Homo sapiens A0A1W2PQ13 (Major facilitator superfamily domain containing 14A)

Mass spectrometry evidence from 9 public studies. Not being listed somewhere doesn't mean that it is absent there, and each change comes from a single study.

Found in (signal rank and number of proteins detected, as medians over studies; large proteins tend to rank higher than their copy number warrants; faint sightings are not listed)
  Ramos cells; no. 4200 of 6800 (1 study)
  PSN1 cells; no. 5200 of 8900 (1 study)
  SW1463 cells; no. 5600 of 8600 (1 study)
  HepG2 cells; no. 5500 of 8200 (1 study)
  IMR-90 cells; no. 5600 of 8500 (1 study)
  iPSC-derived cardiomyocytes; no. 7700 of 11000 (1 study)

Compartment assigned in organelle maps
  golgi apparatus; SGBS adipocytes

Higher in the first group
  triple-negative breast tumor vs matched adjacent non-tumor tissue [surgically resected breast tissue from patients with triple-negative breast cancer]: 1.9x (n=9)

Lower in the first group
  auxin-induced UPF1 depletion (15 h) vs DMSO [human HCT116 cells with auxin-inducible degron-tagged UPF1]: 1.6x (n=5)
  auxin-induced UPF1 depletion (18 h) vs DMSO [human HCT116 cells with auxin-inducible degron-tagged UPF1]: 1.7x (n=5)
  day 60 vs day 5 of maturation, wild type [human iPSC-derived cardiomyocytes]: quantified only in WT day 5 (n=3)